Homo sapiens UGT1A5 – UDP-glucuronosyltransferase 1A5 [P35504]

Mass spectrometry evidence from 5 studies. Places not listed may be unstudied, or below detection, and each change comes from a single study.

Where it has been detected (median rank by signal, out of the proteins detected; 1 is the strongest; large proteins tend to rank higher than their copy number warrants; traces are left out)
• urinary bladder | rank 1100 of 4600 (1 study)
• renal proximal tubular epithelial cells (Homo sapiens with BK polyomavirus) | rank 2900 of 7500 (1 study)
• renal proximal tubular epithelial cells | rank 3000 of 7500 (1 study)
• urothelial cells | rank 3900 of 7500 (1 study)
• urothelial cells (Homo sapiens with BK polyomavirus) | rank 4000 of 7500 (1 study)
• jejunal enterocytes | rank 3800 of 6200 (1 study)

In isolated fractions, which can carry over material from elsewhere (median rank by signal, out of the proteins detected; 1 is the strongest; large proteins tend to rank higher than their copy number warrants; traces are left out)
• liver, RIPA-soluble fraction | rank 570 of 2200 (1 study)

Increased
• human jejunal enteroids derived from adult stem cells | apical-out suspension culture vs Matrigel culture, both in differentiation medium for 6 days | quantified only in Apical-out enteroids (n=4)
• urothelial bladder cancer tissue from patients | stage T1 grade 2-3 vs stage Ta grade 1 tumours | 5.3× (n=6)
• urothelial bladder cancer tissue from patients | stage T2-T3 grade 3 vs stage Ta grade 1 tumours | 5× (n=6)